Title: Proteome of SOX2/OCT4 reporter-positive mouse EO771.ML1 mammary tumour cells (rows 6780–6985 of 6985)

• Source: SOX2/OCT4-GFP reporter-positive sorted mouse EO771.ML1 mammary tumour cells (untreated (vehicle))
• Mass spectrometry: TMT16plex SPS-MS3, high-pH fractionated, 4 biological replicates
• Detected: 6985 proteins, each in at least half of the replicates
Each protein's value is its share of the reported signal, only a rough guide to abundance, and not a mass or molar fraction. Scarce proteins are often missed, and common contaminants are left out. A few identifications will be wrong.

AU040320 (Expressed sequence AU040320): 5.6 ppm; Dync2i2 (Cytoplasmic dynein 2 intermediate chain 2): 5.6 ppm; Prdm15 (PR domain zinc finger protein 15): 5.6 ppm; Asah2 (Neutral ceramidase): 5.6 ppm; Fam241a (Uncharacterized protein FAM241A): 5.6 ppm; Aass (Aminoadipate-semialdehyde synthase): 5.5 ppm; Alkbh7 (Alpha-ketoglutarate-dependent dioxygenase alkB homolog 7, mitochondrial): 5.5 ppm; F2r (Proteinase-activated receptor 1): 5.5 ppm; Surf1 (SURF1-like protein): 5.5 ppm; Pgam2 (Phosphoglycerate mutase): 5.5 ppm; C2cd5 (C2 domain-containing protein 5): 5.5 ppm; Nsun6 (Putative methyltransferase NSUN6): 5.5 ppm; Dclk2 (Serine/threonine-protein kinase DCLK2): 5.5 ppm; Gde1 (Glycerophosphodiester phosphodiesterase 1): 5.5 ppm; Lpin1 (Phosphatidate phosphatase LPIN1): 5.4 ppm; Itpripl2 (Inositol 1,4,5-trisphosphate receptor-interacting protein-like 2): 5.4 ppm; F13a1 (WHEP-TRS domain-containing protein): 5.4 ppm; Depdc5 (Uncharacterized protein): 5.4 ppm; Myc (Myc proto-oncogene protein): 5.4 ppm; Crtc1 (CREB-regulated transcription coactivator 1): 5.2 ppm.
Rnf6 (E3 ubiquitin-protein ligase RNF6): 5.2 ppm; Ndufb6 (NADH dehydrogenase [ubiquinone] 1 beta subcomplex subunit 6): 5.2 ppm; Fra10ac1 (Protein FRA10AC1 homolog): 5.2 ppm; Cbfa2t2 (Protein CBFA2T2): 5.2 ppm; Bcas3 (Breast carcinoma-amplified sequence 3 homolog): 5.1 ppm; Sgsm3 (Small G protein signaling modulator 3): 5.1 ppm; H2ac21 (Histone H2A type 2-B): 5.1 ppm; Amotl2 (Angiomotin-like protein 2): 5.1 ppm; Ccndbp1 (Cyclin-D1-binding protein 1): 5 ppm; Arhgap25 (Rho GTPase-activating protein 25): 5 ppm; Tnfaip1 (BTB/POZ domain-containing adapter for CUL3-mediated RhoA degradation protein 2): 5 ppm; Ppp2r5b (Serine/threonine-protein phosphatase 2A 56 kDa regulatory subunit beta isoform): 5 ppm; 1110038F14Rik (UPF0488 protein C8orf33 homolog): 5 ppm; Mfsd5 (Molybdate-anion transporter): 5 ppm; Zbtb20 (Zinc finger and BTB domain-containing protein 20): 5 ppm; Zbtb7b (Zinc finger and BTB domain-containing protein 7B): 5 ppm; Dus4l (tRNA-dihydrouridine(20a/20b) synthase [NAD(P)+]-like): 5 ppm; Dpagt1 (UDP-N-acetylglucosamine--dolichyl-phosphate N-acetylglucosaminephosphotransferase): 4.9 ppm; Acyp2 (Acylphosphatase-2): 4.9 ppm; Efemp2 (Epidermal growth factor-containing fibulin-like extracellular matrix protein 2, isoform CRA_a): 4.9 ppm.
Stk11 (Serine/threonine-protein kinase STK11): 4.9 ppm; Rhox2h (Reproductive homeobox 2H): 4.9 ppm; Alkbh4 (Alpha-ketoglutarate-dependent dioxygenase alkB homolog 4): 4.8 ppm; Clptm1l (Lipid scramblase CLPTM1L): 4.8 ppm; Tor2a (Prosalusin): 4.8 ppm; Nab1 (NGFI-A-binding protein 1): 4.8 ppm; Ikbke (Inhibitor of nuclear factor kappa-B kinase subunit epsilon): 4.8 ppm; Miga1 (Mitoguardin 1): 4.8 ppm; Lrig2 (Leucine-rich repeats and immunoglobulin-like domains protein 2): 4.8 ppm; 8430427H17Rik (Nucleolar protein 4-like): 4.8 ppm; Hic1 (Hypermethylated in cancer 1 protein): 4.8 ppm; Blzf1 (Golgin-45): 4.8 ppm; Mical2 ([F-actin]-monooxygenase MICAL2): 4.8 ppm; Slfn4 (Schlafen 4): 4.7 ppm; Gas2l3 (GAS2-like protein 3): 4.7 ppm; Stil (SCL-interrupting locus protein homolog): 4.7 ppm; Slfn8 (Schlafen 8): 4.7 ppm; Tbx1 (T-box 1): 4.7 ppm; Hypk (Huntingtin-interacting protein K): 4.7 ppm; Sept2 (Septin 2): 4.7 ppm.
Vasn (Vasorin): 4.6 ppm; Zdhhc21 (Palmitoyltransferase ZDHHC21): 4.6 ppm; Nrf1 (Uncharacterized protein): 4.6 ppm; Topors (E3 ubiquitin-protein ligase Topors): 4.6 ppm; Maml1 (Mastermind-like protein 1): 4.6 ppm; Ptov1 (Prostate tumor-overexpressed gene 1 protein homolog): 4.6 ppm; Rfx3 (Transcription factor RFX3): 4.6 ppm; Ccdc174 (Coiled-coil domain-containing protein 174): 4.6 ppm; Cmtm4 (CKLF-like MARVEL transmembrane domain-containing protein 4): 4.6 ppm; Tmem11 (Transmembrane protein 11, mitochondrial): 4.5 ppm; Mospd1 (MSP domain-containing protein): 4.5 ppm; Ssbp3 (Single-stranded DNA-binding protein 3): 4.5 ppm; Borcs6 (BLOC-1-related complex subunit 6): 4.4 ppm; Pank3 (Pantothenate kinase 3): 4.4 ppm; Zdhhc12 (Palmitoyltransferase ZDHHC12): 4.3 ppm; Akt1s1 (Proline-rich AKT1 substrate 1): 4.3 ppm; Slc35c1 (GDP-fucose transporter 1): 4.3 ppm; Zmiz2 (Zinc finger MIZ domain-containing protein 2): 4.3 ppm; Ifit2 (TPR_REGION domain-containing protein): 4.3 ppm; Esco1 (Uncharacterized protein): 4.3 ppm.
Vcpkmt (Protein N-lysine methyltransferase METTL21D): 4.3 ppm; Gstm5 (Glutathione S-transferase Mu 5): 4.3 ppm; Ddhd1 (Phospholipase DDHD1): 4.2 ppm; Selenon (Selenoprotein N): 4.2 ppm; Znf131 (Zinc finger protein 131): 4.2 ppm; Hacl1 (2-hydroxyacyl-CoA lyase 1): 4.2 ppm; Bcar3 (Breast cancer anti-estrogen resistance protein 3 homolog): 4.2 ppm; Dtwd1 (tRNA-uridine aminocarboxypropyltransferase 1): 4.2 ppm; Foxm1 (Forkhead box protein M1): 4.2 ppm; Cxcl10 (C-X-C motif chemokine): 4.1 ppm; Med25 (Mediator of RNA polymerase II transcription subunit 25): 4.1 ppm; Mtm1 (MKIAA4176 protein): 4.1 ppm; Tmem135 (Transmembrane protein 135): 4.1 ppm; Fam98c (Family with sequence similarity 98, member C): 4.1 ppm; Mea1 (Uncharacterized protein): 4 ppm; Timp1 (Metalloproteinase inhibitor 1): 4 ppm; Epb41 (Protein 4.1): 4 ppm; Il4ra (Interleukin 4 receptor, alpha): 4 ppm; Fchsd2 (F-BAR and double SH3 domains protein 2): 4 ppm; Gfap (Glial fibrillary acidic protein): 4 ppm.
Hemk2 (Methyltransferase HEMK2): 3.9 ppm; Amd1 (S-adenosylmethionine decarboxylase proenzyme 1): 3.9 ppm; Rbm4b (RNA-binding protein 4B): 3.9 ppm; Alg1 (Chitobiosyldiphosphodolichol beta-mannosyltransferase): 3.9 ppm; Avpi1 (Arginine vasopressin-induced protein 1): 3.9 ppm; Cers6 (Ceramide synthase 6): 3.9 ppm; Tmod1 (Tropomodulin-1): 3.9 ppm; Alg10b (Dol-P-Glc:Glc(2)Man(9)GlcNAc(2)-PP-Dol alpha-1,2-glucosyltransferase): 3.8 ppm; Ndel1 (Nuclear distribution protein nudE-like 1): 3.8 ppm; Gpr149 (Probable G-protein coupled receptor 149): 3.7 ppm; Cep290 (Centrosomal protein of 290 kDa): 3.7 ppm; Phlda1 (Pleckstrin homology-like domain family A member 1): 3.7 ppm; Nhp2 (H/ACA ribonucleoprotein complex subunit 2): 3.7 ppm; U2af1l4 (Splicing factor U2AF 26 kDa subunit): 3.7 ppm; Cdc26 (Anaphase-promoting complex subunit CDC26): 3.6 ppm; Tyro3 (Tyrosine-protein kinase receptor TYRO3): 3.6 ppm; Rnf220 (E3 ubiquitin-protein ligase Rnf220): 3.6 ppm; Lsm11 (U7 snRNP-specific Sm-like protein LSM11): 3.6 ppm; Cep20 (Centrosomal protein 20): 3.6 ppm; Gm50364 (Haloacid dehalogenase-like hydrolase domain-containing protein 2): 3.6 ppm.
Homer1 (Homer protein homolog 1): 3.6 ppm; Des (IF rod domain-containing protein): 3.6 ppm; Trim2 (Uncharacterized protein): 3.5 ppm; Uqcc4 (Ubiquinol-cytochrome c reductase complex assembly factor 4): 3.5 ppm; Scamp4 (Secretory carrier-associated membrane protein): 3.5 ppm; Dcun1d2 (DCN1-like protein 2): 3.5 ppm; Znf263 (Zinc finger protein 263): 3.5 ppm; Tmco1 (Calcium load-activated calcium channel): 3.5 ppm; Slc25a25 (Mitochondrial adenyl nucleotide antiporter SLC25A25): 3.5 ppm; Suox (Sulfite oxidase, mitochondrial): 3.4 ppm; Commd2 (COMM domain containing 2): 3.4 ppm; BC017158 (cDNA sequence BC017158): 3.4 ppm; Sh3rf1 (E3 ubiquitin-protein ligase SH3RF1): 3.4 ppm; Spindoc (Spindlin interactor and repressor of chromatin-binding protein): 3.4 ppm; Polg (DNA polymerase subunit gamma-1): 3.4 ppm; Kmt5b (Histone-lysine N-methyltransferase KMT5B): 3.4 ppm; Usf2 (Upstream stimulatory factor 2): 3.4 ppm; Arl15 (ADP-ribosylation factor-like protein 15): 3.4 ppm; Dctpp1 (dCTP pyrophosphatase 1): 3.4 ppm; Zfp451 (Zfp451 protein): 3.3 ppm.
Alkbh2 (DNA oxidative demethylase ALKBH2): 3.3 ppm; Lnx2 (Ligand of Numb protein X 2): 3.3 ppm; Tubb4a (Tubulin beta-4A chain): 3.3 ppm; Capn15 (Calpain-15): 3.3 ppm; Larp1b (La ribonucleoprotein domain family, member 1B): 3.3 ppm; Dph7 (Diphthine methyltransferase): 3.3 ppm; Recql5 (ATP-dependent DNA helicase Q5): 3.3 ppm; Dcaf15 (DDB1- and CUL4-associated factor 15): 3.2 ppm; Pcdhgc5 (MCG133388, isoform CRA_f): 3.2 ppm; Hexim2 (Protein HEXIM2): 3.2 ppm; Pknox1 (Homeobox protein PKNOX1): 3.1 ppm; Sema5a (Semaphorin-5A): 3.1 ppm; Yaf2 (YY1-associated factor 2): 3.1 ppm; Gm5580 (Eukaryotic translation initiation factor 4A3-like 2): 3 ppm; Drosha (Rnasen protein): 3 ppm; Usp54 (Ubiquitin carboxyl-terminal hydrolase 54): 3 ppm; Slc25a29 (Mitochondrial basic amino acids transporter): 3 ppm; Zgrf1 (5'-3' DNA helicase ZGRF1): 3 ppm; Sys1 (Protein SYS1 homolog): 3 ppm; Nxt2 (NTF2-related export protein 2): 3 ppm.
Ntn3 (Netrin 2-like (Chicken), isoform CRA_a): 3 ppm; C78339 (RDD domain-containing protein): 2.9 ppm; Yipf6 (Protein YIPF): 2.9 ppm; Prkce (Protein kinase C epsilon type): 2.9 ppm; Pex10 (Peroxisome biogenesis factor 10): 2.8 ppm; Mrfap1 (MORF4 family-associated protein 1): 2.8 ppm; Med21 (Mediator of RNA polymerase II transcription subunit 21): 2.8 ppm; Ino80b (Ino80b protein): 2.8 ppm; Gbp6 (Mpa2l protein): 2.8 ppm; AI467606 (Transmembrane protein C16orf54 homolog): 2.8 ppm; Med12l (MKIAA1635 protein): 2.8 ppm; Lrrcc1 (Leucine-rich repeat and coiled-coil domain-containing protein 1): 2.8 ppm; Edem2 (ER degradation-enhancing alpha-mannosidase-like protein 2): 2.7 ppm; Fam64a (Protein PIMREG): 2.7 ppm; Usp20 (Ubiquitin carboxyl-terminal hydrolase 20): 2.7 ppm; Pwwp2b (PWWP domain-containing protein 2B): 2.7 ppm; Amfr (Uncharacterized protein): 2.7 ppm; Timm10b (Mitochondrial import inner membrane translocase subunit Tim10 B): 2.7 ppm; Nav2 (MKIAA3015 protein): 2.6 ppm; Bckdk (Protein-serine/threonine kinase): 2.6 ppm.
D17H6S53E (DNA segment, Chr 17, human D6S53E): 2.6 ppm; Gnao1 (Guanine nucleotide-binding protein G(o) subunit alpha): 2.6 ppm; Brf2 (Transcription factor IIIB 50 kDa subunit): 2.6 ppm; Ehbp1 (EH domain-binding protein 1): 2.6 ppm; Alg13 (UDP-N-acetylglucosamine transferase subunit ALG13): 2.6 ppm; Lrp5 (MKIAA4142 protein): 2.5 ppm; Rwdd2b (RWD domain-containing protein 2B): 2.4 ppm; Cdca7 (Cell division cycle-associated protein 7): 2.4 ppm; C2cd3 (C2 domain-containing protein 3): 2.3 ppm; Dolk (Dolichol kinase): 2.3 ppm; Smyd4 (Protein-lysine N-methyltransferase SMYD4): 2.3 ppm; Kif5c (Kinesin-like protein): 2.2 ppm; Gm15114 (Predicted gene 15114): 2.2 ppm; Pcnx3 (Pecanex-like protein 3): 2.2 ppm; Ttc3 (E3 ubiquitin-protein ligase TTC3): 2.1 ppm; Psmg4 (Proteasome assembly chaperone 4): 2.1 ppm; Trim41 (E3 ubiquitin-protein ligase TRIM41): 2.1 ppm; Ubtd1 (Ubiquitin domain-containing protein 1): 2.1 ppm; Ctage5 (Melanoma inhibitory activity protein 2): 2 ppm; Gsta4 (Glutathione S-transferase A4): 2 ppm.
Ttc7a (Tetratricopeptide repeat protein 7A): 2 ppm; Eif4e3 (Eukaryotic translation initiation factor 4E type 3): 1.8 ppm; Cc2d2a (Coiled-coil and C2 domain-containing protein 2A): 1.7 ppm; Znf335 (Zinc finger protein 335): 1.7 ppm; Gm14295 (Novel KRAB box and zinc finger, C2H2 type domain containing protein): 1.5 ppm; Osbpl5 (Oxysterol-binding protein-related protein 5): 0.55 ppm, detected in 3 of 4.